== NVIE_013530 (PEFG-CTERM sorting domain-containing protein) in Nitrososphaera viennensis ==

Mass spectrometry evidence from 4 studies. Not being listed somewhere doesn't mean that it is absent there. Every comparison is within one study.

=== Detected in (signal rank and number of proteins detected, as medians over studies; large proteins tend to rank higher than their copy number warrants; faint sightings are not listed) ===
cultured cells | #400 of 1100 (2 studies, 250 to 560)

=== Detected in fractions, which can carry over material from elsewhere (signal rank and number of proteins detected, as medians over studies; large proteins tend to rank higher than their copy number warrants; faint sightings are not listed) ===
cultured cells, membranes | #10 of 530 (1 study)
cultured cells, acid-extracted chromatin proteins | #21 of 97 (1 study)

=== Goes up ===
0 mM vs 0.25 mM inorganic carbon, with pyruvate, in Nitrososphaera viennensis strain EN76 cultures: 1.6-fold (n=5)